# Arabidopsis thaliana RBOHD – Respiratory burst oxidase homolog protein D [Q9FIJ0]

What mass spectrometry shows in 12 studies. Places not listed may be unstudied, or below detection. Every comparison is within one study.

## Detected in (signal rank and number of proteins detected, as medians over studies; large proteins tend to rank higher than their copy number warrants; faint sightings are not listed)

- root [rank 2700 of 7100 (4 studies, 1700 to 2800)]
- leaf [rank 2200 of 4300 (1 study)]
- leaf epidermis (Arabidopsis thaliana with Fusarium graminearum) [rank 2000 of 3600 (1 study)]
- leaf epidermis [rank 2500 of 3700 (1 study)]

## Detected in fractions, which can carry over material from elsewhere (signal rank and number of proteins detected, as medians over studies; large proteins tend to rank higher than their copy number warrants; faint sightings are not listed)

- root, plasma membrane [rank 430 of 4800 (1 study)]
- cultured cells, clathrin-coated vesicles [rank 880 of 3400 (1 study)]

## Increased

- snap33-1 mutant vs wild type, in 12-day-old Arabidopsis thaliana seedlings: 1.8-fold (n=3)
- nitrogen starvation vs control with nitrogen, in atg5 knockout, in Arabidopsis thaliana plants: 1.9-fold (n=4)
- nitrogen starvation vs control with nitrogen, in atg8 nine-gene mutant, in Arabidopsis thaliana plants: 1.9-fold (n=4)

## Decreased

- 10 mM KNO3 vs 1 mM KNO3, in anac mutant, in roots of 11-day-old Arabidopsis thaliana seedlings: 2-fold (n=3)
- Cvi-0 vs Col-0, imbibed seeds, monosomal fraction, in seeds of Arabidopsis thaliana accession Cvi-0 vs seeds of Arabidopsis thaliana accession Col-0: 1.9-fold (n=3)

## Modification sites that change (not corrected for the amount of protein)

- S343 and/or S347 phosphorylation (Q9FIJ0): phosphate vs phosphate-starved, in Arabidopsis thaliana suspension cell cultures: 22-fold higher (n=4)
- S343 and/or S347 phosphorylation (Q9FIJ0): phosphite vs phosphate-starved, in Arabidopsis thaliana suspension cell cultures: 15-fold higher (n=3)